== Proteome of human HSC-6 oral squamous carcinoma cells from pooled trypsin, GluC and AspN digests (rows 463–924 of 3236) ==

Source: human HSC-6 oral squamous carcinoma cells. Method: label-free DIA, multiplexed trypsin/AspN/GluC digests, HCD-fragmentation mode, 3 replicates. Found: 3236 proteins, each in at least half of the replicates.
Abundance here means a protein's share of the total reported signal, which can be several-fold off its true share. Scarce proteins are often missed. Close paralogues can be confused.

C11orf98 (Uncharacterized protein C11orf98): 0.031%
LIMA1 (LIM domain and actin-binding protein 1): 0.031%
NDUFS3 (NADH dehydrogenase [ubiquinone] iron-sulfur protein 3, mitochondrial): 0.031%
CTNNA1 (Catenin alpha-1): 0.031%
CBX5 (Chromobox protein homolog 5): 0.031%
ARF1 (ADP-ribosylation factor 1): 0.031%
RPL32 (Large ribosomal subunit protein eL32): 0.031%
LSM5 (U6 snRNA-associated Sm-like protein LSm5): 0.031%
MCM4 (DNA replication licensing factor MCM4): 0.031%
HSPH1 (Heat shock protein 105 kDa): 0.031%
PRDX5 (Peroxiredoxin-5, mitochondrial): 0.03%
HSD17B12 (Very-long-chain 3-oxoacyl-CoA reductase): 0.03%
PABPC4 (Polyadenylate-binding protein 4): 0.03%
EBNA1BP2 (Probable rRNA-processing protein EBP2): 0.03%
SKP1 (S-phase kinase-associated protein 1): 0.03%
SAP18 (Histone deacetylase complex subunit SAP18): 0.03%
ATP5ME (ATP synthase F(0) complex subunit e, mitochondrial): 0.03%
TPM1 (Tropomyosin alpha-1 chain): 0.03%
MTA3 (Metastasis-associated protein MTA3): 0.03%
CORO1C (Coronin-1C): 0.03%
DDX39B (Spliceosome RNA helicase DDX39B): 0.03%
GNG12 (Guanine nucleotide-binding protein G(I)/G(S)/G(O) subunit gamma-12): 0.03%
RAB2A (Ras-related protein Rab-2A): 0.03%
DDX18 (ATP-dependent RNA helicase DDX18): 0.03%
NDUFA9 (NADH dehydrogenase [ubiquinone] 1 alpha subcomplex subunit 9, mitochondrial): 0.03%
MKI67 (Proliferation marker protein Ki-67): 0.03%
SF3B1 (Splicing factor 3B subunit 1): 0.03%
MRPL12 (Large ribosomal subunit protein bL12m): 0.03%
CTNND1 (Catenin delta-1): 0.03%
PSMA2 (Proteasome subunit alpha type-2): 0.03%
MARS1 (Methionine--tRNA ligase, cytoplasmic): 0.029%
CLTA (Clathrin light chain A): 0.029%
RALA (Ras-related protein Ral-A): 0.029%
MCM7 (DNA replication licensing factor MCM7): 0.029%
GADD45GIP1 (Large ribosomal subunit protein mL64): 0.029%
TMED9 (Transmembrane emp24 domain-containing protein 9): 0.029%
G3BP1 (Ras GTPase-activating protein-binding protein 1): 0.029%
RBM3 (RNA-binding protein 3): 0.029%
DAZAP1 (DAZ-associated protein 1): 0.029%
NDUFB10 (NADH dehydrogenase [ubiquinone] 1 beta subcomplex subunit 10): 0.029%
ACSL3 (Fatty acid CoA ligase Acsl3): 0.029%
TPM3 (Tropomyosin alpha-3 chain): 0.029%
RPS26 (Small ribosomal subunit protein eS26): 0.029%
PSMA5 (Proteasome subunit alpha type-5): 0.029%
EFTUD2 (116 kDa U5 small nuclear ribonucleoprotein component): 0.029%
RUVBL1 (RuvB-like 1): 0.029%
CALU (Calumenin): 0.029%
COL17A1 (Collagen alpha-1(XVII) chain): 0.029%
ACSL4 (Long-chain-fatty-acid--CoA ligase 4): 0.029%
IARS1 (Isoleucine--tRNA ligase, cytoplasmic): 0.029%
HNRNPUL2 (Heterogeneous nuclear ribonucleoprotein U-like protein 2): 0.029%
HM13 (Signal peptide peptidase): 0.029%
PSMC3 (26S proteasome regulatory subunit 6A): 0.029%
CTNNBL1 (Beta-catenin-like protein 1): 0.029%
MYL12B/MYL12A (Myosin regulatory light chain 12B): 0.029%
STT3A (Dolichyl-diphosphooligosaccharide--protein glycosyltransferase subunit STT3A): 0.029%
CLTC (Clathrin heavy chain 1): 0.029%
TRMT10C (tRNA methyltransferase 10 homolog C): 0.028%
ARPC5L (Actin-related protein 2/3 complex subunit 5-like protein): 0.028%
NDUFA13 (NADH dehydrogenase [ubiquinone] 1 alpha subcomplex subunit 13): 0.028%
SSRP1 (FACT complex subunit SSRP1): 0.028%
DHX15 (ATP-dependent RNA helicase DHX15): 0.028%
TMED10 (Transmembrane emp24 domain-containing protein 10): 0.028%
SSB (Lupus La protein): 0.028%
RAB11B (Ras-related protein Rab-11B): 0.028%
COX6C (Cytochrome c oxidase subunit 6C): 0.028%
U2AF2 (Splicing factor U2AF 65 kDa subunit): 0.028%
PPP1CC (Serine/threonine-protein phosphatase PP1-gamma catalytic subunit): 0.028%
ETFA (Electron transfer flavoprotein subunit alpha, mitochondrial): 0.028%
KPNB1 (Importin subunit beta-1): 0.028%
PYGL (Glycogen phosphorylase, liver form): 0.028%
PDHA1 (Pyruvate dehydrogenase E1 component subunit alpha, somatic form, mitochondrial): 0.027%
ANP32A (Acidic leucine-rich nuclear phosphoprotein 32 family member A): 0.027%
MSN (Moesin): 0.027%
FASN (Fatty acid synthase): 0.027%
RDX (Radixin): 0.027%
SNRPA (U1 small nuclear ribonucleoprotein A): 0.027%
ADAR (Double-stranded RNA-specific adenosine deaminase): 0.027%
PGAM5 (Serine/threonine-protein phosphatase PGAM5, mitochondrial): 0.027%
RPL27A (Large ribosomal subunit protein uL15): 0.027%
PSMC5 (26S proteasome regulatory subunit 8): 0.027%
MRPS9 (Small ribosomal subunit protein uS9m): 0.027%
TIMM8A (Mitochondrial import inner membrane translocase subunit Tim8 A): 0.027%
PTGES (Prostaglandin E synthase): 0.027%
RPS15 (Small ribosomal subunit protein uS19): 0.027%
FKBP2 (Peptidyl-prolyl cis-trans isomerase FKBP2): 0.027%
STOML2 (Stomatin-like protein 2, mitochondrial): 0.027%
ATP5IF1 (ATPase inhibitor, mitochondrial): 0.027%
GLS (Glutaminase kidney isoform, mitochondrial): 0.027%
S100A6 (Protein S100-A6): 0.027%
HDAC2 (Histone deacetylase 2): 0.026%
CPSF7 (Cleavage and polyadenylation specificity factor subunit 7): 0.026%
RUVBL2 (RuvB-like 2): 0.026%
CAPRIN1 (Caprin-1): 0.026%
LCP1 (Plastin-2): 0.026%
DDT (D-dopachrome decarboxylase): 0.026%
IARS2 (Isoleucine--tRNA ligase, mitochondrial): 0.026%
LAMP1 (Lysosome-associated membrane glycoprotein 1): 0.026%
SNRNP200 (U5 small nuclear ribonucleoprotein 200 kDa helicase): 0.026%
RARS1 (Arginine--tRNA ligase, cytoplasmic): 0.026%
NDUFS1 (NADH-ubiquinone oxidoreductase 75 kDa subunit, mitochondrial): 0.026%
DERL1 (Derlin-1): 0.026%
DHX8 (ATP-dependent RNA helicase DHX8): 0.026%
COX17 (Cytochrome c oxidase copper chaperone): 0.026%
PPP2CA (Serine/threonine-protein phosphatase 2A catalytic subunit alpha isoform): 0.026%
PSMC6 (26S proteasome regulatory subunit 10B): 0.026%
PDHB (Pyruvate dehydrogenase E1 component subunit beta, mitochondrial): 0.026%
HYOU1 (Hypoxia up-regulated protein 1): 0.026%
SARNP (SAP domain-containing ribonucleoprotein): 0.025%
MBNL1 (Muscleblind-like protein 1): 0.025%
LGALS3BP (Galectin-3-binding protein): 0.025%
SRRT (Serrate RNA effector molecule homolog): 0.025%
SUMO2 (Small ubiquitin-related modifier 2): 0.025%
SRSF11 (Serine/arginine-rich splicing factor 11): 0.025%
LSM4 (U6 snRNA-associated Sm-like protein LSm4): 0.025%
SEPTIN7 (Septin-7): 0.025%
NDUFA4 (Cytochrome c oxidase subunit NDUFA4): 0.025%
GPI (Glucose-6-phosphate isomerase): 0.025%
MYBBP1A (Myb-binding protein 1A): 0.025%
TPD52L2 (Tumor protein D54): 0.025%
GAR1 (H/ACA ribonucleoprotein complex subunit 1): 0.025%
CAPZB (F-actin-capping protein subunit beta): 0.025%
MRPS17 (Small ribosomal subunit protein uS17m): 0.025%
ZNF207 (BUB3-interacting and GLEBS motif-containing protein ZNF207): 0.025%
MRPL11 (Large ribosomal subunit protein uL11m): 0.025%
NHP2 (H/ACA ribonucleoprotein complex subunit 2): 0.025%
EIF2S2 (Eukaryotic translation initiation factor 2 subunit 2): 0.024%
MCM6 (DNA replication licensing factor MCM6): 0.024%
RPS29 (Small ribosomal subunit protein uS14): 0.024%
NDUFA2 (NADH dehydrogenase [ubiquinone] 1 alpha subcomplex subunit 2): 0.024%
PSMA4 (Proteasome subunit alpha type-4): 0.024%
RBM8A (RNA-binding protein 8A): 0.024%
TOP2A (DNA topoisomerase 2-alpha): 0.024%
SEPTIN9 (Septin-9): 0.024%
CTTN (Src substrate cortactin): 0.024%
HMOX2 (Heme oxygenase 2): 0.024%
BRIX1 (Ribosome biogenesis protein BRX1 homolog): 0.024%
LGALS3 (Galectin-3): 0.024%
DYNLL2 (Dynein light chain 2, cytoplasmic): 0.024%
POLDIP2 (Polymerase delta-interacting protein 2): 0.024%
RAB11FIP1 (Rab11 family-interacting protein 1): 0.024%
EIF3A (Eukaryotic translation initiation factor 3 subunit A): 0.024%
RPL19 (Large ribosomal subunit protein eL19): 0.024%
TOMM70 (Mitochondrial import receptor subunit TOM70): 0.024%
ATP5PD (ATP synthase peripheral stalk subunit d, mitochondrial): 0.024%
DAP3 (Small ribosomal subunit protein mS29): 0.024%
PPIF (Peptidyl-prolyl cis-trans isomerase F, mitochondrial): 0.024%
NSDHL (Sterol-4-alpha-carboxylate 3-dehydrogenase, decarboxylating): 0.024%
HCFC1 (Host cell factor 1): 0.024%
PSMD11 (26S proteasome non-ATPase regulatory subunit 11): 0.024%
RAD21 (Double-strand-break repair protein rad21 homolog): 0.023%
CBX3 (Chromobox protein homolog 3): 0.023%
FKBP3 (Peptidyl-prolyl cis-trans isomerase FKBP3): 0.023%
DPY30 (Protein dpy-30 homolog): 0.023%
ATP5PO (ATP synthase peripheral stalk subunit OSCP, mitochondrial): 0.023%
PSMB3 (Proteasome subunit beta type-3): 0.023%
PSMC2 (26S proteasome regulatory subunit 7): 0.023%
VDAC3 (Non-selective voltage-gated ion channel VDAC3): 0.023%
PSMB4 (Proteasome subunit beta type-4): 0.023%
GFM1 (Elongation factor G, mitochondrial): 0.023%
MYOF (Myoferlin): 0.023%
COX5B (Cytochrome c oxidase subunit 5B, mitochondrial): 0.023%
LASP1 (LIM and SH3 domain protein 1): 0.023%
ATAD3A (ATPase family AAA domain-containing protein 3A): 0.023%
ATP5F1D (ATP synthase F(1) complex subunit delta, mitochondrial): 0.023%
EPRS1 (Bifunctional glutamate/proline--tRNA ligase): 0.023%
DDX27 (Probable ATP-dependent RNA helicase DDX27): 0.023%
SPTBN1 (Spectrin beta chain, non-erythrocytic 1): 0.023%
MRPS23 (Small ribosomal subunit protein mS23): 0.023%
AIMP1 (Aminoacyl tRNA synthase complex-interacting multifunctional protein 1): 0.023%
ANKLE2 (Ankyrin repeat and LEM domain-containing protein 2): 0.023%
SDHB (Succinate dehydrogenase [ubiquinone] iron-sulfur subunit, mitochondrial): 0.023%
MYDGF (Myeloid-derived growth factor): 0.023%
SMARCC1 (SWI/SNF complex subunit SMARCC1): 0.023%
PSMB5 (Proteasome subunit beta type-5): 0.023%
PRDX6 (Peroxiredoxin-6): 0.023%
FDXR (NADPH:adrenodoxin oxidoreductase, mitochondrial): 0.023%
IMP3 (U3 small nucleolar ribonucleoprotein protein IMP3): 0.023%
UBE2V1 (Ubiquitin-conjugating enzyme E2 variant 1): 0.023%
GNB1 (Guanine nucleotide-binding protein G(I)/G(S)/G(T) subunit beta-1): 0.023%
RSL1D1 (Ribosomal L1 domain-containing protein 1): 0.023%
TXNDC5 (Thioredoxin domain-containing protein 5): 0.023%
NSUN2 (RNA cytosine C(5)-methyltransferase NSUN2): 0.023%
PEBP1 (Phosphatidylethanolamine-binding protein 1): 0.023%
SSR2 (Translocon-associated protein subunit beta): 0.023%
TMEM33 (Transmembrane protein 33): 0.022%
CCAR2 (Cell cycle and apoptosis regulator protein 2): 0.022%
SUCLG2 (Succinate--CoA ligase [GDP-forming] subunit beta, mitochondrial): 0.022%
DYNLL1 (Dynein light chain 1, cytoplasmic): 0.022%
H1-10 (Histone H1.10): 0.022%
GMPS (GMP synthase [glutamine-hydrolyzing]): 0.022%
ACOT7 (Cytosolic acyl coenzyme A thioester hydrolase): 0.022%
AHCY (Adenosylhomocysteinase): 0.022%
TOMM40 (Mitochondrial import receptor subunit TOM40 homolog): 0.022%
SFXN1 (Sideroflexin-1): 0.022%
SQSTM1 (Sequestosome-1): 0.022%
NIP7 (60S ribosome subunit biogenesis protein NIP7 homolog): 0.022%
ATIC (Bifunctional purine biosynthesis protein ATIC): 0.022%
CTBP1 (C-terminal-binding protein 1): 0.022%
LYPLA1 (Acyl-protein thioesterase 1): 0.022%
ACTR3 (Actin-related protein 3): 0.022%
BCLAF1 (Bcl-2-associated transcription factor 1): 0.022%
MYH9 (Myosin-9): 0.022%
YWHAQ (14-3-3 protein theta): 0.022%
EBP (3-beta-hydroxysteroid-Delta(8),Delta(7)-isomerase): 0.022%
PPP1CA (Serine/threonine-protein phosphatase PP1-alpha catalytic subunit): 0.022%
API5 (Apoptosis inhibitor 5): 0.022%
ARF3/ARF1 (ADP-ribosylation factor 3): 0.022%
KARS1 (Lysine--tRNA ligase): 0.022%
EIF4B (Eukaryotic translation initiation factor 4B): 0.022%
ATP1B3 (Sodium/potassium-transporting ATPase subunit beta-3): 0.022%
PSMB1 (Proteasome subunit beta type-1): 0.022%
SEC61B (Protein transport protein Sec61 subunit beta): 0.022%
EIF3F (Eukaryotic translation initiation factor 3 subunit F): 0.022%
MAPK1 (Mitogen-activated protein kinase 1): 0.021%
DAD1 (Dolichyl-diphosphooligosaccharide--protein glycosyltransferase subunit DAD1): 0.021%
HTATIP2 (Protein HTATIP2): 0.021%
SMARCA5 (SWI/SNF-related matrix-associated actin-dependent regulator of chromatin subfamily A member 5): 0.021%
BAIAP2 (BAR/IMD domain-containing adapter protein 2): 0.021%
SUPT16H (FACT complex subunit SPT16): 0.021%
TOMM5 (Mitochondrial import receptor subunit TOM5 homolog): 0.021%
SH3BGRL3 (SH3 domain-binding glutamic acid-rich-like protein 3): 0.021%
SLC1A5 (Neutral amino acid transporter B(0)): 0.021%
TMSB4X (Thymosin beta-4): 0.021%
DARS2 (Aspartate--tRNA ligase, mitochondrial): 0.021%
BST2 (Bone marrow stromal antigen 2): 0.021%
GNL3 (Guanine nucleotide-binding protein-like 3): 0.021%
GRSF1 (G-rich sequence factor 1): 0.021%
ANP32B (Acidic leucine-rich nuclear phosphoprotein 32 family member B): 0.021%
PNN (Pinin): 0.021%
NDUFB4 (NADH dehydrogenase [ubiquinone] 1 beta subcomplex subunit 4): 0.021%
PFN2 (Profilin-2): 0.021%
SMC1A (Structural maintenance of chromosomes protein 1A): 0.021%
APMAP (Adipocyte plasma membrane-associated protein): 0.021%
CKAP4 (Cytoskeleton-associated protein 4): 0.02%
ACAT1 (Acetyl-CoA acetyltransferase, mitochondrial): 0.02%
CLTB (Clathrin light chain B): 0.02%
CDC37 (Hsp90 co-chaperone Cdc37): 0.02%
CDC5L (Cell division cycle 5-like protein): 0.02%
RBMXL1 (RNA binding motif protein, X-linked-like-1): 0.02%
NDUFS7 (NADH dehydrogenase [ubiquinone] iron-sulfur protein 7, mitochondrial): 0.02%
LYAR (Cell growth-regulating nucleolar protein): 0.02%
EIF2S3 (Eukaryotic translation initiation factor 2 subunit 3): 0.02%
SF3B6 (Splicing factor 3B subunit 6): 0.02%
EIF3G (Eukaryotic translation initiation factor 3 subunit G): 0.02%
AHSA1 (Activator of 90 kDa heat shock protein ATPase homolog 1): 0.02%
SYNE1 (Nesprin-1): 0.02%
MRRF (Ribosome-recycling factor, mitochondrial): 0.02%
FAF2 (FAS-associated factor 2): 0.02%
YBX3 (Y-box-binding protein 3): 0.02%
AIMP2 (Aminoacyl tRNA synthase complex-interacting multifunctional protein 2): 0.02%
PTGES2 (Prostaglandin E synthase 2): 0.02%
DNAJB11 (DnaJ homolog subfamily B member 11): 0.02%
CELF1 (CUGBP Elav-like family member 1): 0.02%
ARPC1B (Actin-related protein 2/3 complex subunit 1B): 0.02%
ITGB1 (Integrin beta-1): 0.02%
CSTF2 (Cleavage stimulation factor subunit 2): 0.019%
NOP10 (H/ACA ribonucleoprotein complex subunit 3): 0.019%
WBP11 (WW domain-binding protein 11): 0.019%
DECR1 (2,4-dienoyl-CoA reductase [(3E)-enoyl-CoA-producing], mitochondrial): 0.019%
RPN2 (Dolichyl-diphosphooligosaccharide--protein glycosyltransferase subunit 2): 0.019%
GNAI2 (Guanine nucleotide-binding protein G(i) subunit alpha-2): 0.019%
EPCAM (Epithelial cell adhesion molecule): 0.019%
CSNK2A1 (Casein kinase II subunit alpha): 0.019%
S100A14 (Protein S100-A14): 0.019%
RAP1B (Ras-related protein Rap-1b): 0.019%
RTCB (RNA-splicing ligase RtcB homolog): 0.019%
DDB1 (DNA damage-binding protein 1): 0.019%
EGFR (Epidermal growth factor receptor): 0.019%
CYB5R3 (NADH-cytochrome b5 reductase 3): 0.019%
RAB14 (Ras-related protein Rab-14): 0.019%
FTSJ3 (pre-rRNA 2'-O-ribose RNA methyltransferase FTSJ3): 0.019%
ACIN1 (Apoptotic chromatin condensation inducer in the nucleus): 0.019%
BOP1 (Ribosome biogenesis protein BOP1): 0.019%
PSMA3 (Proteasome subunit alpha type-3): 0.019%
LAP3 (Cytosol aminopeptidase): 0.019%
ARHGDIA (Rho GDP-dissociation inhibitor 1): 0.019%
SAR1A (Small COPII coat GTPase SAR1A): 0.019%
SDHA (Succinate dehydrogenase [ubiquinone] flavoprotein subunit, mitochondrial): 0.019%
SLIRP (SRA stem-loop-interacting RNA-binding protein, mitochondrial): 0.019%
DDX47 (Probable ATP-dependent RNA helicase DDX47): 0.019%
IMPDH2 (Inosine-5'-monophosphate dehydrogenase 2): 0.019%
SUB1 (Activated RNA polymerase II transcriptional coactivator p15): 0.019%
MRPL17 (Large ribosomal subunit protein bL17m): 0.019%
G6PD (Glucose-6-phosphate 1-dehydrogenase): 0.019%
SDF2L1 (Stromal cell-derived factor 2-like protein 1): 0.019%
PRMT1 (Protein arginine N-methyltransferase 1): 0.019%
ALDH18A1 (Delta-1-pyrroline-5-carboxylate synthase): 0.019%
PTCD3 (Small ribosomal subunit protein mS39): 0.019%
HIBADH (3-hydroxyisobutyrate dehydrogenase, mitochondrial): 0.019%
HIGD1A (HIG1 domain family member 1A, mitochondrial): 0.018%
MRPS7 (Small ribosomal subunit protein uS7m): 0.018%
APEX1 (DNA repair nuclease/redox regulator APEX1): 0.018%
B2M (Beta-2-microglobulin): 0.018%
RANBP2 (E3 SUMO-protein ligase RanBP2): 0.018%
PES1 (Pescadillo homolog): 0.018%
CLIC1 (Chloride intracellular channel protein 1): 0.018%
SQOR (Sulfide:quinone oxidoreductase, mitochondrial): 0.018%
CTBP2 (C-terminal-binding protein 2): 0.018%
RAB1A (Ras-related protein Rab-1A): 0.018%
SLC25A11 (Mitochondrial 2-oxoglutarate/malate carrier protein): 0.018%
HDLBP (Vigilin): 0.018%
PSMC4 (26S proteasome regulatory subunit 6B): 0.018%
DSG2 (Desmoglein-2): 0.018%
GARS1 (Glycine--tRNA ligase): 0.018%
SEC13 (Protein SEC13 homolog): 0.018%
H2AZ1 (Histone H2A.Z): 0.018%
SF3A2 (Splicing factor 3A subunit 2): 0.018%
SLC25A24 (Mitochondrial adenyl nucleotide antiporter SLC25A24): 0.018%
TALDO1 (Transaldolase): 0.018%
PRPF6 (Pre-mRNA-processing factor 6): 0.018%
ITGA3 (Integrin alpha-3): 0.018%
AIFM1 (Apoptosis-inducing factor 1, mitochondrial): 0.018%
XRN2 (5'-3' exoribonuclease 2): 0.018%
COX7A2 (Cytochrome c oxidase subunit 7A2, mitochondrial): 0.018%
USP7 (Ubiquitin carboxyl-terminal hydrolase 7): 0.018%
EMD (Emerin): 0.018%
DUT (Deoxyuridine 5'-triphosphate nucleotidohydrolase, mitochondrial): 0.018%
NDUFA8 (NADH dehydrogenase [ubiquinone] 1 alpha subcomplex subunit 8): 0.018%
EIF2S1 (Eukaryotic translation initiation factor 2 subunit 1): 0.018%
RPL36 (Large ribosomal subunit protein eL36): 0.017%
RAB8A (Ras-related protein Rab-8A): 0.017%
AK4 (Adenylate kinase 4, mitochondrial): 0.017%
TECR (Very-long-chain enoyl-CoA reductase): 0.017%
MTHFD1 (C-1-tetrahydrofolate synthase, cytoplasmic): 0.017%
ATP5PF (ATP synthase peripheral stalk subunit F6, mitochondrial): 0.017%
SEC22B (Vesicle-trafficking protein SEC22b): 0.017%
ACADVL (Very long-chain specific acyl-CoA dehydrogenase, mitochondrial): 0.017%
RRP12 (RRP12-like protein): 0.017%
LAD1 (Ladinin-1): 0.017%
MRPL46 (Large ribosomal subunit protein mL46): 0.017%
CHD4 (Chromodomain-helicase-DNA-binding protein 4): 0.017%
PRPF40A (Pre-mRNA-processing factor 40 homolog A): 0.017%
PPIH (Peptidyl-prolyl cis-trans isomerase H): 0.017%
RANGAP1 (Ran GTPase-activating protein 1): 0.017%
NASP (Nuclear autoantigenic sperm protein): 0.017%
MRPS28 (Small ribosomal subunit protein bS1m): 0.017%
TCERG1 (Transcription elongation regulator 1): 0.017%
LONP1 (Lon protease homolog, mitochondrial): 0.017%
PKP2 (Plakophilin-2): 0.017%
KRT19 (Keratin, type I cytoskeletal 19): 0.017%
WDR18 (WD repeat-containing protein 18): 0.017%
UHRF1 (E3 ubiquitin-protein ligase UHRF1): 0.017%
MYO1C (Unconventional myosin-Ic): 0.017%
TMCO1 (Calcium load-activated calcium channel): 0.017%
PLS3 (Plastin-3): 0.017%
MRPS22 (Small ribosomal subunit protein mS22): 0.017%
EIF3I (Eukaryotic translation initiation factor 3 subunit I): 0.017%
CPNE3 (Copine-3): 0.017%
PSME3 (Proteasome activator complex subunit 3): 0.017%
IDH1 (Isocitrate dehydrogenase [NADP] cytoplasmic): 0.017%
GNB2 (Guanine nucleotide-binding protein G(I)/G(S)/G(T) subunit beta-2): 0.017%
FARSB (Phenylalanine--tRNA ligase beta subunit): 0.017%
NDUFB11 (NADH dehydrogenase [ubiquinone] 1 beta subcomplex subunit 11, mitochondrial): 0.017%
POLE3 (DNA polymerase epsilon subunit 3): 0.017%
ATAD3B (ATPase family AAA domain-containing protein 3B): 0.017%
CACYBP (Calcyclin-binding protein): 0.017%
MDH1 (Malate dehydrogenase, cytoplasmic): 0.017%
HSPB1 (Heat shock protein beta-1): 0.017%
SSR3 (Translocon-associated protein subunit gamma): 0.016%
PPP1CB (Serine/threonine-protein phosphatase PP1-beta catalytic subunit): 0.016%
UQCRB (Cytochrome b-c1 complex subunit 7): 0.016%
NCOA5 (Nuclear receptor coactivator 5): 0.016%
CHLSN (Protein cholesin): 0.016%
PRPF4 (U4/U6 small nuclear ribonucleoprotein Prp4): 0.016%
SEPTIN11 (Septin-11): 0.016%
GLRX3 (Glutaredoxin-3): 0.016%
FKBP10 (Peptidyl-prolyl cis-trans isomerase FKBP10): 0.016%
ZNRD2 (Protein ZNRD2): 0.016%
PNPT1 (Polyribonucleotide nucleotidyltransferase 1, mitochondrial): 0.016%
HDGF (Hepatoma-derived growth factor): 0.016%
COPA (Coatomer subunit alpha): 0.016%
TOMM34 (Mitochondrial import receptor subunit TOM34): 0.016%
CPSF3 (Cleavage and polyadenylation specificity factor subunit 3): 0.016%
DDX50 (ATP-dependent RNA helicase DDX50): 0.016%
NIPSNAP1 (Protein NipSnap homolog 1): 0.016%
RACGAP1 (Rac GTPase-activating protein 1): 0.016%
BZW1 (eIF5-mimic protein 2): 0.016%
U2AF1 (Splicing factor U2AF 35 kDa subunit): 0.016%
ALDH3A2 (Aldehyde dehydrogenase family 3 member A2): 0.016%
FEN1 (Flap endonuclease 1): 0.016%
OGDH (2-oxoglutarate dehydrogenase complex component E1): 0.016%
SF3B4 (Splicing factor 3B subunit 4): 0.016%
SEPTIN2 (Septin-2): 0.016%
MTA2 (Metastasis-associated protein MTA2): 0.016%
MTHFD1L (Monofunctional C1-tetrahydrofolate synthase, mitochondrial): 0.016%
RPS27 (Small ribosomal subunit protein eS27): 0.016%
TOMM6 (Mitochondrial import receptor subunit TOM6 homolog): 0.016%
NDUFB9 (NADH dehydrogenase [ubiquinone] 1 beta subcomplex subunit 9): 0.016%
CD9 (CD9 antigen): 0.016%
SUCLA2 (Succinate--CoA ligase [ADP-forming] subunit beta, mitochondrial): 0.016%
DNAJC8 (DnaJ homolog subfamily C member 8): 0.016%
USP5 (Ubiquitin carboxyl-terminal hydrolase 5): 0.016%
GLRX5 (Glutaredoxin-related protein 5, mitochondrial): 0.016%
NOL10 (Nucleolar protein 10): 0.016%
NDUFV1 (NADH dehydrogenase [ubiquinone] flavoprotein 1, mitochondrial): 0.016%
GSTO1 (Glutathione S-transferase omega-1): 0.016%
ARL6IP5 (PRA1 family protein 3): 0.016%
HINT1 (Adenosine 5'-monophosphoramidase HINT1): 0.016%
POP1 (Ribonucleases P/MRP protein subunit POP1): 0.016%
NEDD8 (Ubiquitin-like protein NEDD8): 0.016%
MRPL37 (Large ribosomal subunit protein mL37): 0.016%
TSFM (Elongation factor Ts, mitochondrial): 0.016%
CYB5B (Cytochrome b5 type B): 0.016%
ILVBL (2-hydroxyacyl-CoA lyase 2): 0.016%
SURF4 (Surfeit locus protein 4): 0.016%
GPD2 (Glycerol-3-phosphate dehydrogenase, mitochondrial): 0.016%
ATP5F1E (ATP synthase F(1) complex subunit epsilon, mitochondrial): 0.015%
LSM8 (U6 snRNA-associated Sm-like protein LSm8): 0.015%
CLPX (ATP-dependent clpX-like chaperone, mitochondrial): 0.015%
TCOF1 (Treacle protein): 0.015%
POLDIP3 (Polymerase delta-interacting protein 3): 0.015%
NSF (Vesicle-fusing ATPase): 0.015%
DLAT (Dihydrolipoyllysine-residue acetyltransferase component of pyruvate dehydrogenase complex, mitochondrial): 0.015%
DIABLO (Diablo IAP-binding mitochondrial protein): 0.015%
F3 (Tissue factor): 0.015%
ERLIN1 (Erlin-1): 0.015%
HK1 (Hexokinase-1): 0.015%
ANXA3 (Annexin A3): 0.015%
ARPC2 (Actin-related protein 2/3 complex subunit 2): 0.015%
RBM4 (RNA-binding protein 4): 0.015%
STT3B (Dolichyl-diphosphooligosaccharide--protein glycosyltransferase subunit STT3B): 0.015%
BAG6 (Large proline-rich protein BAG6): 0.015%
TIAL1 (Nucleolysin TIAR): 0.015%
ACOT13 (Acyl-coenzyme A thioesterase 13): 0.015%
PPP2R1A (Serine/threonine-protein phosphatase 2A 65 kDa regulatory subunit A alpha isoform): 0.015%
NUP153 (Nuclear pore complex protein Nup153): 0.015%
SF3B5 (Splicing factor 3B subunit 5): 0.015%
TARS1 (Threonine--tRNA ligase 1, cytoplasmic): 0.015%
TMSB10 (Thymosin beta-10): 0.015%
UBTF (Nucleolar transcription factor 1): 0.015%
ECH1 (Delta(3,5)-Delta(2,4)-dienoyl-CoA isomerase, mitochondrial): 0.015%
STMN1 (Stathmin): 0.015%
NT5E (5'-nucleotidase): 0.015%
RRS1 (Ribosome biogenesis regulatory protein homolog): 0.015%
VRK1 (Serine/threonine-protein kinase VRK1): 0.015%
GLYR1 (Cytokine-like nuclear factor N-PAC): 0.015%
ST13 (Hsc70-interacting protein): 0.015%
RDH11 (Retinol dehydrogenase 11): 0.015%
PRPF31 (U4/U6 small nuclear ribonucleoprotein Prp31): 0.015%
IDH2 (Isocitrate dehydrogenase [NADP], mitochondrial): 0.015%
TOR1AIP1 (Torsin-1A-interacting protein 1): 0.015%
ACTR2 (Actin-related protein 2): 0.015%
CAPNS1 (Calpain small subunit 1): 0.015%
PQBP1 (Polyglutamine-binding protein 1): 0.015%
COPB2 (Coatomer subunit beta'): 0.015%
DDX23 (Probable ATP-dependent RNA helicase DDX23): 0.015%
GTPBP4 (GTP-binding protein 4): 0.015%
SNRNP40 (U5 small nuclear ribonucleoprotein 40 kDa protein): 0.015%
OCIAD1 (OCIA domain-containing protein 1): 0.015%
ALDOC (Fructose-bisphosphate aldolase C): 0.015%
PRDX2 (Peroxiredoxin-2): 0.015%
TMEM109 (Voltage-gated monoatomic cation channel TMEM109): 0.015%
DDX1 (ATP-dependent RNA helicase DDX1): 0.015%
SFXN3 (Sideroflexin-3): 0.014%
PPA1 (Inorganic pyrophosphatase): 0.014%
ATP5PB (ATP synthase peripheral stalk subunit b, mitochondrial): 0.014%
SRPRB (Signal recognition particle receptor subunit beta): 0.014%
MESD (LRP chaperone MESD): 0.014%
ZCCHC8 (Zinc finger CCHC domain-containing protein 8): 0.014%
JPT1 (Jupiter microtubule associated homolog 1): 0.014%
RAB21 (Ras-related protein Rab-21): 0.014%